PP_4428 – Amino acid ABC transporter, periplasmic amino acid-binding protein in Pseudomonas putida

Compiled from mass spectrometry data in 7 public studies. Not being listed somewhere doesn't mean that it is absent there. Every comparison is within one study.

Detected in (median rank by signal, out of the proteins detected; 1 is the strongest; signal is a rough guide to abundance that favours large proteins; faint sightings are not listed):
cultured cells: no. 1100 of 2100 (6 studies, 720 to 1300)

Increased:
cells of engineered Pseudomonas putida KT2440 strains | evolved strain LSM1 vs parental strain JE3692, both in glucose minimal medium | quantified only in Evolved glucose (n=4)

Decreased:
engineered Pseudomonas putida KT2440 strain grown in M9 minimal medium | L-malate added to D-alanine vs D-alanine alone | 3.3-fold (n=3)
Pseudomonas putida KT2440 cells | 0.5 uM PQQ vs DMSO, start-phase culture | 1.8-fold (n=4)
Pseudomonas putida KT2440 cells | 50 uM PQQ vs DMSO, start-phase culture | 3.3-fold (n=4)